# RPP8L4 – Probable disease resistance RPP8-like protein 4, Arabidopsis thaliana [Q9FJK8]

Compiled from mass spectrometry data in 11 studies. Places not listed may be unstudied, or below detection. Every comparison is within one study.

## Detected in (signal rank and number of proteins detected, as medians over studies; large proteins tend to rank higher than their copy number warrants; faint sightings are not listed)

  embryo: rank 180 of 1900 (1 study)
  leaf epidermis: rank 1400 of 3700 (1 study)
  shoot: rank 2300 of 3700 (1 study)
  leaf: rank 2200 of 3400 (2 studies, 1600 to 2800)
  seedling: rank 3200 of 5400 (3 studies, 2600 to 4500)
  whole plant: rank 4700 of 7400 (2 studies, 2800 to 6600)

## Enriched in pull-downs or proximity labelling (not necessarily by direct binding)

  anti-GFP pull-downs from 3-week-old Arabidopsis thaliana plants | AtMC3-GFP pull-down vs wild-type (no GFP) pull-down, both after water withdrawal for 5 days | 13-fold (n=4)